## Homo sapiens RAB19 (Ras-related protein Rab-19)

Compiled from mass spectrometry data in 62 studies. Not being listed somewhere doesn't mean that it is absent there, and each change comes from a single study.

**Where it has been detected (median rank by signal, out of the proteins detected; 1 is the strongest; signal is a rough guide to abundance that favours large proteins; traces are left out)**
- infected red blood cells (Plasmodium falciparum with Homo sapiens): rank 460 of 1900 (1 study)
- brain microvascular endothelial cells: rank 1300 of 4700 (2 studies, 470 to 2100)
- germinal vesicle oocytes: rank 1700 of 6000 (1 study)
- PEO1 cells: rank 2000 of 6300 (1 study)
- blood neutrophils: rank 1900 of 4100 (5 studies, 1700 to 2300)
- OVCAR-3 cells: rank 3500 of 8700 (2 studies, 2400 to 4500)
- MCF7 and T47D cells: rank 3400 of 7400 (1 study)
- neutrophils: rank 2500 of 3900 (2 studies, 1800 to 3200)
- blastocyst: rank 3000 of 5800 (1 study)
- OV231 cells: rank 3400 of 7200 (1 study)
- induced pluripotent stem cells: rank 3900 of 7900 (7 studies, 150 to 5600)
- AML cells: rank 3600 of 6600 (1 study)
- KURAMOCHI cells: rank 3200 of 5100 (1 study)
- LS174T cells: rank 3500 of 6000 (1 study)
- KM12L4a cells: rank 3400 of 5600 (1 study)
- 22Rv1 cells: rank 3700 of 6600 (2 studies, 3600 to 3900)
- DLD-1 cells: rank 4300 of 8100 (2 studies, 2900 to 5800)
- OV81.2 cells: rank 4100 of 7200 (1 study)
- CD4+ T cells: rank 4300 of 7700 (2 studies, 4000 to 4600)
- GP2d cells: rank 4100 of 6700 (1 study)
- microglia: rank 4400 of 7200 (1 study)
- exocrine pancreas: rank 4400 of 6700 (1 study)
- sperm: rank 4500 of 6800 (2 studies, 3100 to 5800)
- colorectal tumor: rank 5400 of 10000 (1 study)
- embryoid bodies: rank 5400 of 9500 (1 study)
- LS180 cells: rank 5700 of 11000 (1 study)
- SH-SY5Y cells: rank 5300 of 8900 (2 studies, 4500 to 6000)
- mammary xenograft tumor (Homo sapiens with Mus musculus): rank 5100 of 8100 (1 study)
- H441 cells: rank 4900 of 7600 (1 study)
- embryonic stem cells: rank 5400 of 9000 (3 studies, 3700 to 6100)
- MCF7 cells: rank 5100 of 7700 (2 studies, 4900 to 5200)
- SW1463 cells: rank 5300 of 8600 (1 study)
- pancreatic islets: rank 4800 of 6900 (1 study)
- HEK293 cells: rank 5400 of 8100 (1 study)
- LS1034 cells: rank 5400 of 7900 (1 study)
- MDA-MB-468 cells: rank 6500 of 11000 (1 study)
- prostate cancer cells: rank 6300 of 9600 (1 study)
- SNU-C5 cells (Homo sapiens with Escherichia coli): rank 6100 of 9100 (1 study)
- lymphoma cell lines: rank 6300 of 9100 (1 study)
- Huh7 cells: rank 7500 of 11000 (1 study)

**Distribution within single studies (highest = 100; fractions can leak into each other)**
- HCC1419 cells 100, T47D cells 87, BT-20 cells 67, MCF7 cells 38, down to HCC1143 cells 20
- TALL-104 cells 100, Kasumi-10 cells 94, KOPN-8 cells 55, MHH-CALL-4 cells 47, down to KARPAS-45 cells 6

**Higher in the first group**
- cultured human cells; STM METTL3 inhibitor vs DMSO: 1.3-fold (n=4)
- human KOLF2.1J iPSCs differentiated into neurons in culture; day 7 of neuronal differentiation vs undifferentiated iPSCs: 2.7-fold (n=5)
- human KOLF2.1J iPSCs differentiated into neurons in culture; day 10 of neuronal differentiation vs undifferentiated iPSCs: 3.2-fold (n=5)
- human KOLF2.1J iPSCs differentiated into neurons in culture; day 14 of neuronal differentiation vs undifferentiated iPSCs: 4-fold (n=5)
- human KOLF2.1J iPSCs differentiated into neurons in culture; day 21 of neuronal differentiation vs undifferentiated iPSCs: 3.7-fold (n=5)
- human KOLF2.1J iPSCs differentiated into neurons in culture; day 28 of neuronal differentiation vs undifferentiated iPSCs: 3.8-fold (n=5)
- in vitro differentiated human SGBS adipocytes; rosiglitazone vs DMSO (4 days): 8.1-fold (n=4)
- in vitro differentiated human SGBS adipocytes; 10 µM AKR1C1 inhibitor vs DMSO (4 days): 2.3-fold (n=4)
- in vitro differentiated human SGBS adipocytes; 10 µM TBBPS vs DMSO (4 days): 8-fold (n=4)
- in vitro differentiated human SGBS adipocytes; 10 µM TCBPS vs DMSO (4 days): 4.1-fold (n=4); this study has 3 more such comparisons
- human SNU-C5 colorectal cancer cells; IFNγ priming vs no priming, both infected with EPEC-0 for 2 h: 1.5-fold (n=2)
- human SNU-C5 colorectal cancer cells; IFNγ priming vs no priming, both infected with EPEC-1 for 2 h: 1.5-fold (n=2)

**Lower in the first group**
- embryoid bodies differentiated from human H9 embryonic stem cells vs human H9 embryonic stem cells; embryoid body differentiation vs undifferentiated stem cells: 1.6-fold (n=3)
- embryoid bodies differentiated from human HS980 embryonic stem cells vs human HS980 embryonic stem cells; embryoid body differentiation vs undifferentiated stem cells: 1.6-fold (n=3)
- human HCC827 lung adenocarcinoma cells; gefitinib-resistant HCC827/GR vs parental HCC827: quantified only in HCC827 parental (n=3)
- human HEK cells with inducible His-tagged AFG3L2; doxycycline-induced AFG3L2 E408Q vs uninduced (DMSO): 1.8-fold (n=5)
- human HEK cells with inducible His-tagged SPG7; doxycycline-induced SPG7 E409Q vs uninduced (DMSO): 1.5-fold (n=5)
- H9 human embryonic stem cells differentiating into induced neurons by NGN2 induction; day 1 vs day 0 of neuronal differentiation: 1.4-fold (n=2)
- H9 human embryonic stem cells differentiating into induced neurons by NGN2 induction; day 2 vs day 0 of neuronal differentiation: 3.4-fold (n=2)
- H9 human embryonic stem cells differentiating into induced neurons by NGN2 induction; day 4 vs day 0 of neuronal differentiation: 14-fold (n=2)
- H9 human embryonic stem cells differentiating into induced neurons by NGN2 induction; day 6 vs day 0 of neuronal differentiation: 35-fold (n=2); this study has 3 more such comparisons
- human iPSC-derived cells carrying doxycycline-inducible NGN2, cultured feeder-free; day 7 of neuronal induction vs undifferentiated iPSCs: quantified only in iPSC (n=3)
- human iPSC-derived cells carrying doxycycline-inducible NGN2, cultured feeder-free; day 14 of neuronal induction vs undifferentiated iPSCs: quantified only in iPSC (n=3)
- human induced pluripotent stem cells 201B7 vs human dermal fibroblasts HDF1388 in culture; iPSC 201B7 vs parental dermal fibroblasts: 2.2-fold (n=3)
- human iPSC-derived endothelial cells vs human induced pluripotent stem cells; iPSC-derived endothelial cells (day 21) vs undifferentiated iPSCs: quantified only in iPSC (n=3)
- human Ff-I01 iPSCs differentiated into hepatocyte-like cells in 2D culture; day 4 of differentiation vs day 0 iPSCs: 2.5-fold (n=2)
- human Ff-I01 iPSCs differentiated into hepatocyte-like cells in 2D culture; day 7 of differentiation vs day 0 iPSCs: 2.7-fold (n=3)
- human Ff-I01 iPSCs differentiated into hepatocyte-like cells in 2D culture; day 9 of differentiation vs day 0 iPSCs: 1.7-fold (n=3)
- human Ff-I01 iPSCs differentiated into hepatocyte-like cells in 2D culture; day 11 of differentiation vs day 0 iPSCs: 2-fold (n=3); this study has 3 more such comparisons
- early-stage non-small cell lung cancer tumours; squamous cell carcinoma vs adenocarcinoma: 1.7-fold (n=32)
- human MCF7 breast cancer cells; long-term estrogen-deprived (LTED) cells in their own estrogen-free medium vs parental cells in normal medium: 1.6-fold (n=3)
- human MCF7 breast cancer cells; tamoxifen-resistant (TAMR) cells with 4-hydroxytamoxifen vs parental cells in normal medium: 2.3-fold (n=3)
- human SH-SY5Y neuroblastoma cells; differentiation for 10 days vs undifferentiated, wild type: 2.7-fold (n=3)

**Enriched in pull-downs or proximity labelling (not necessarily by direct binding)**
- anti-FLAG pull-downs from human HaCaT keratinocytes expressing FLAG-tagged dengue virus envelope protein; E273T envelope pull-down vs control pull-down: quantified only in HaCaT E273T (n=3)
- anti-MFN2 immunoprecipitations from human MShef11 embryonic stem cells vs anti-IgG control immunoprecipitations from human MShef11 embryonic stem cells; MFN2 pull-down vs IgG control pull-down, in wild-type cells: quantified only in WT MFN2 IP (n=3)